## 60S ribosomal protein L35, putative (Tc00.1047053509979.90) in Trypanosoma cruzi [Q4E2E0]

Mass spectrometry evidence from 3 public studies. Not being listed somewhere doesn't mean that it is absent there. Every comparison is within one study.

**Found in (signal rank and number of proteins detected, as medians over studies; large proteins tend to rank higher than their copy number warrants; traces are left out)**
epimastigotes: #240 of 7500 (1 study)
amastigotes: #360 of 4700 (1 study)
trypomastigotes: #460 of 3400 (1 study)
cultured cells: #370 of 1900 (1 study)
cultured cells: #980 of 2600 (2 studies, 350 to 1600)

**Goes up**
cell-derived trypomastigotes vs epimastigotes, in Trypanosoma cruzi Sylvio X10 cell culture-derived trypomastigotes from infected H9-C2 cardiomyocyte cultures vs Trypanosoma cruzi Sylvio X10 epimastigotes from axenic culture: 2.2-fold (n=4)

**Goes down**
metacyclic trypomastigotes vs epimastigotes, in Trypanosoma cruzi Sylvio X10 metacyclic trypomastigotes purified from culture vs Trypanosoma cruzi Sylvio X10 epimastigotes from axenic culture: 3.5-fold (n=4)
amastigotes vs epimastigotes, in Trypanosoma cruzi Sylvio X10 amastigotes purified from infected H9-C2 cardiomyocyte cultures vs Trypanosoma cruzi Sylvio X10 epimastigotes from axenic culture: 3.8-fold (n=4)